Growth/differentiation factor 15 (Gdf15) in Rattus norvegicus [Q9Z0J6]

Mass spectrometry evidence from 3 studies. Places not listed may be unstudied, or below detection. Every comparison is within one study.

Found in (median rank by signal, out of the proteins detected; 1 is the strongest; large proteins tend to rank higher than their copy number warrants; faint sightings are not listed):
NR8383 macrophages | #860 of 1300 (1 study)
NR8383 cells | #1700 of 3700 (2 studies, 740 to 2600)

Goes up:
iE-DAP (24 h) vs untreated [rat alveolar macrophage NR8383 cells]: 3.4-fold (n=4)
iE-DAP with CDX vs iE-DAP alone [rat alveolar macrophage NR8383 cells]: 4.2-fold (n=4)